**pH-response regulator protein palA/RIM20 (RIM20), Saccharomyces cerevisiae**

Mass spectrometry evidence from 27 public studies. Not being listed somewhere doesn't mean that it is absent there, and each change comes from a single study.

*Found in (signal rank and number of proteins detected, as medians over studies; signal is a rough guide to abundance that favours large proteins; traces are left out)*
cultured cells	no. 2000 of 3700 (24 studies, middle half 1700 to 2600)

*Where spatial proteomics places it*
cytosol	yeast cells

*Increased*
tunicamycin (4 h) vs untreated [wild-type Saccharomyces cerevisiae cells grown in SCD medium]: 2.2× (n=4)
8 mM DTT (2 h) vs untreated [whole-cell homogenate of Saccharomyces cerevisiae (strain SSY122) cells grown in SCD medium]: 3.5× (n=3)

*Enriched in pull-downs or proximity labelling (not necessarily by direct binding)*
HA-PUB1 mutant N pull-down vs background control pull-down [anti-HA pull-downs from Saccharomyces cerevisiae cell lysates]: 2.1× (n=5)